# TG 20:1_30:0

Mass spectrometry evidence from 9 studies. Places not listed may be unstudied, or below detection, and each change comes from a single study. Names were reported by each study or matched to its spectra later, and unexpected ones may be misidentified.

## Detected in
- blood plasma (Homo sapiens) [3 studies]
- blood serum (Homo sapiens) [1 study]
- MCF-7 cells (Homo sapiens) [1 study]
- T-47D cells (Homo sapiens) [1 study]
- A549 cells (Homo sapiens) [1 study]
- bone marrow-derived macrophages (Mus musculus) [1 study]
- liver (Mus musculus) [1 study]
- white adipose tissue (Myotis lucifugus) [1 study]

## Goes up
- acetylated LDL preload vs untreated [bone marrow-derived macrophages from male C57BL/6J mice]: 5.2x (n=4)
- TLR2 ligand (48 h) vs untreated [bone marrow-derived macrophages from male C57BL/6J mice]: 4.1x (n=4)
- TLR3 ligand (48 h) vs untreated [bone marrow-derived macrophages from male C57BL/6J mice]: 27x (n=4)
- TLR4 ligand (48 h) vs untreated [bone marrow-derived macrophages from male C57BL/6J mice]: 51x (n=4); this study has 7 more such comparisons
- TLR2 ligand (24 h) vs untreated [bone marrow-derived macrophages differentiated in culture from C57BL/6J mice]: 1.6x (n=4)
- TLR3 ligand (24 h) vs untreated [bone marrow-derived macrophages differentiated in culture from C57BL/6J mice]: 2.3x (n=4)
- TLR4 ligand (24 h) vs untreated [bone marrow-derived macrophages differentiated in culture from C57BL/6J mice]: 2.1x (n=4)
- TLR7 ligand (24 h) vs untreated [bone marrow-derived macrophages differentiated in culture from C57BL/6J mice]: 1.5x (n=4); this study has 6 more such comparisons
- TLR2 ligand (48 h) vs untreated [bone marrow-derived macrophages from C57BL/6J mice]: 7.6x (n=4)
- TLR3 ligand (48 h) vs untreated [bone marrow-derived macrophages from C57BL/6J mice]: 43x (n=4)
- TLR4 ligand (48 h) vs untreated [bone marrow-derived macrophages from C57BL/6J mice]: 41x (n=4)
- TLR7 ligand (48 h) vs untreated [bone marrow-derived macrophages from C57BL/6J mice]: 35x (n=4); this study has 2 more such comparisons
- interferon-beta vs untreated [bone marrow-derived macrophages from C57BL/6J mice, wild-type]: 2.3x (n=4)
- interferon-gamma vs untreated [bone marrow-derived macrophages from C57BL/6J mice, wild-type]: 2.7x (n=4)
- TLR3 ligand vs untreated [bone marrow-derived macrophages from C57BL/6J mice, wild-type]: 13x (n=4)
- TLR4 ligand vs untreated [bone marrow-derived macrophages from C57BL/6J mice, wild-type]: 14x (n=4); this study has 4 more such comparisons
- giredestrant plus palbociclib (7 days) vs DMSO [human MCF-7 breast cancer cells]: 1.7x (n=4)

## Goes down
- giredestrant (1 nM, 7 days) vs DMSO [human T-47D breast cancer cells]: 2.3x (n=4)
- palbociclib (200 nM, 7 days) vs DMSO [human T-47D breast cancer cells]: 1.7x (n=4)
- giredestrant plus palbociclib (7 days) vs DMSO [human T-47D breast cancer cells]: 4.5x (n=4)